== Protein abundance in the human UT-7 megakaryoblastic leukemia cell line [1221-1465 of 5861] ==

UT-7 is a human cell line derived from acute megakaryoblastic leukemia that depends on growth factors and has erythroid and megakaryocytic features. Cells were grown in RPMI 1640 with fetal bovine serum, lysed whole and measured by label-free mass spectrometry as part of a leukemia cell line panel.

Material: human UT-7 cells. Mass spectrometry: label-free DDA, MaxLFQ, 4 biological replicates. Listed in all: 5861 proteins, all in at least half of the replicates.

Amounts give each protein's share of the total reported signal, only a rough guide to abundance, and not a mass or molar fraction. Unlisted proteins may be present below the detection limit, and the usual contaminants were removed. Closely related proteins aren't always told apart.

1221. TRMT1 — 0.015%
1222. RNF40 — 0.015%
1223. OGT — 0.014%
1224. EMD — 0.014%
1225. CNP — 0.014%
1226. BLMH — 0.014%
1227. FTSJ3 — 0.014%
1228. SAMSN1 — 0.014%
1229. CENPF — 0.014%
1230. CCDC47 — 0.014%
1231. SF3B5 — 0.014%
1232. CARHSP1 — 0.014%
1233. LYPLA2 — 0.014%
1234. PPP6R3 — 0.014%
1235. UMPS — 0.014%
1236. EIF2B1 — 0.014%
1237. EXOSC10 — 0.014%
1238. DDX23 — 0.014%
1239. PYGB — 0.014%
1240. SAR1A — 0.014%
1241. IARS2 — 0.014%
1242. CZIB — 0.014%
1243. SLTM — 0.014%
1244. CDK11B/CDK11A — 0.014%
1245. GMPR — 0.014%
1246. EPS15L1 — 0.014%
1247. HDAC2 — 0.014%
1248. AHCYL1 — 0.014%
1249. STAU1 — 0.014%
1250. YLPM1 — 0.014%
1251. CD82 — 0.014%
1252. CUL2 — 0.014%
1253. HGH1 — 0.014%
1254. PAFAH1B1 — 0.014%
1255. BSG — 0.014%
1256. DNAJC2 — 0.014%
1257. KMT2C — 0.014%
1258. EWSR1 — 0.014%
1259. PTBP3 — 0.014%
1260. JPT2 — 0.014%
1261. AIP — 0.014%
1262. WDR43 — 0.014%
1263. H1-4 — 0.014%
1264. COPS3 — 0.014%
1265. SDHB — 0.014%
1266. PRKCQ — 0.014%
1267. PAFAH1B2 — 0.014%
1268. ZMPSTE24 — 0.014%
1269. SYMPK — 0.014%
1270. STX7 — 0.014%
1271. ADK — 0.014%
1272. DENND4C — 0.014%
1273. MMS19 — 0.014%
1274. POLD1 — 0.014%
1275. CNPY2 — 0.014%
1276. APMAP — 0.014%
1277. TFR2 — 0.014%
1278. ASAH1 — 0.014%
1279. ALDH16A1 — 0.014%
1280. SRSF10 — 0.013%
1281. FDFT1 — 0.013%
1282. NCAPH — 0.013%
1283. MYDGF — 0.013%
1284. NPM3 — 0.013%
1285. MANF — 0.013%
1286. GFM1 — 0.013%
1287. MTX1 — 0.013%
1288. GCLM — 0.013%
1289. PITPNB — 0.013%
1290. STK10 — 0.013%
1291. SF3B4 — 0.013%
1292. TMOD3 — 0.013%
1293. CYCS — 0.013%
1294. RBM17 — 0.013%
1295. XPO7 — 0.013%
1296. NIPSNAP3A — 0.013%
1297. PSAT1 — 0.013%
1298. CLPX — 0.013%
1299. SMARCA2 — 0.013%
1300. VPS13C — 0.013%
1301. EFHD2 — 0.013%
1302. RBM15 — 0.013%
1303. BCAT1 — 0.013%
1304. PCNP — 0.013%
1305. CSRP1 — 0.013%
1306. PWP2 — 0.013%
1307. SNRPC — 0.013%
1308. ARL8B — 0.013%
1309. RAB35 — 0.013%
1310. PLCB2 — 0.013%
1311. TMEM109 — 0.013%
1312. DLST — 0.013%
1313. ALDH9A1 — 0.013%
1314. AMPD2 — 0.013%
1315. MTHFD1L — 0.013%
1316. TTC1 — 0.013%
1317. PRRC2A — 0.013%
1318. COX5B — 0.013%
1319. CYFIP1 — 0.013%
1320. AQR — 0.013%
1321. BOP1 — 0.013%
1322. AP1M1 — 0.013%
1323. MCMBP — 0.013%
1324. DHX16 — 0.013%
1325. XAB2 — 0.013%
1326. ECHDC1 — 0.013%
1327. LSM14A — 0.013%
1328. WDR36 — 0.013%
1329. EIF4A2 — 0.013%
1330. SCAF8 — 0.013%
1331. AFG3L2 — 0.013%
1332. ILKAP — 0.013%
1333. NOSIP — 0.013%
1334. NUP107 — 0.013%
1335. TRIM4 — 0.013%
1336. AHCTF1 — 0.013%
1337. PRKACB — 0.013%
1338. SEC16A — 0.013%
1339. NCAPG — 0.013%
1340. AFDN — 0.013%
1341. SEC13 — 0.013%
1342. BCAS2 — 0.013%
1343. TPX2 — 0.013%
1344. AP2A2 — 0.013%
1345. ITPR2 — 0.013%
1346. CPPED1 — 0.012%
1347. SEPTIN9 — 0.012%
1348. RPA3 — 0.012%
1349. MLEC — 0.012%
1350. LRBA — 0.012%
1351. ZFR — 0.012%
1352. HGS — 0.012%
1353. LARP4B — 0.012%
1354. GORASP2 — 0.012%
1355. PSMB6 — 0.012%
1356. PPT1 — 0.012%
1357. DAZAP1 — 0.012%
1358. MAP1S — 0.012%
1359. YTHDF3 — 0.012%
1360. STXBP5 — 0.012%
1361. ADNP — 0.012%
1362. OGDH — 0.012%
1363. VPS4B — 0.012%
1364. IMPDH1 — 0.012%
1365. CHAMP1 — 0.012%
1366. NAXE — 0.012%
1367. UBQLN1 — 0.012%
1368. PPP2R2A — 0.012%
1369. HEXA — 0.012%
1370. SPTLC1 — 0.012%
1371. RPS6KA3 — 0.012%
1372. PHF5A — 0.012%
1373. UBR5 — 0.012%
1374. RAB6A — 0.012%
1375. STAG2 — 0.012%
1376. SCCPDH — 0.012%
1377. AKAP17A — 0.012%
1378. SLK — 0.012%
1379. RPL38 — 0.012%
1380. DYNC1I2 — 0.012%
1381. CYB5B — 0.012%
1382. SPCS2 — 0.012%
1383. MTHFD2 — 0.012%
1384. GIGYF2 — 0.012%
1385. PSMB3 — 0.012%
1386. IDH3B — 0.012%
1387. GOPC — 0.012%
1388. ACAA2 — 0.012%
1389. MINPP1 — 0.012%
1390. CASP3 — 0.012%
1391. ATP2B4 — 0.012%
1392. KPNA4 — 0.012%
1393. RPL35 — 0.012%
1394. GYS1 — 0.012%
1395. PLIN2 — 0.012%
1396. UNC45A — 0.012%
1397. HYPK — 0.012%
1398. HSD17B12 — 0.012%
1399. NOC2L — 0.012%
1400. ARGLU1 — 0.012%
1401. SRPRA — 0.012%
1402. TMED9 — 0.012%
1403. UTP20 — 0.012%
1404. GOLGB1 — 0.012%
1405. LIMA1 — 0.012%
1406. HERC2 — 0.012%
1407. PACSIN2 — 0.012%
1408. SMARCD2 — 0.012%
1409. SCAF4 — 0.012%
1410. CISD2 — 0.012%
1411. ASCC3 — 0.012%
1412. UBQLN4 — 0.012%
1413. PDLIM5 — 0.012%
1414. PPID — 0.012%
1415. NUP160 — 0.012%
1416. SERPINH1 — 0.012%
1417. ZPR1 — 0.012%
1418. MAP2K1 — 0.012%
1419. CEBPZ — 0.012%
1420. PRPF31 — 0.012%
1421. NAPRT — 0.012%
1422. TBL1XR1 — 0.012%
1423. GALNT2 — 0.012%
1424. NXN — 0.012%
1425. SRPK1 — 0.012%
1426. CDC73 — 0.012%
1427. IRF2BP1 — 0.012%
1428. TUBG1/TUBG2 — 0.012%
1429. PNPO — 0.012%
1430. RBBP6 — 0.012%
1431. HEXB — 0.012%
1432. NKRF — 0.012%
1433. M6PR — 0.012%
1434. GTF2F2 — 0.011%
1435. GSTM3 — 0.011%
1436. GNG5 — 0.011%
1437. PFDN1 — 0.011%
1438. TNKS1BP1 — 0.011%
1439. SUCLG1 — 0.011%
1440. NIBAN1 — 0.011%
1441. DDX24 — 0.011%
1442. MYG1 — 0.011%
1443. SMARCE1 — 0.011%
1444. SEC23IP — 0.011%
1445. CLIP1 — 0.011%
1446. NUP210 — 0.011%
1447. ESF1 — 0.011%
1448. ERG — 0.011%
1449. GNL3 — 0.011%
1450. ITGA4 — 0.011%
1451. TK1 — 0.011%
1452. IREB2 — 0.011%
1453. THOP1 — 0.011%
1454. ARF4 — 0.011%
1455. GRSF1 — 0.011%
1456. NPLOC4 — 0.011%
1457. MT-CO2 — 0.011%
1458. ARID1A — 0.011%
1459. CSK — 0.011%
1460. RRS1 — 0.011%
1461. LRRFIP1 — 0.011%
1462. THOC1 — 0.011%
1463. UFC1 — 0.011%
1464. PLAA — 0.011%
1465. PRG2 — 0.011%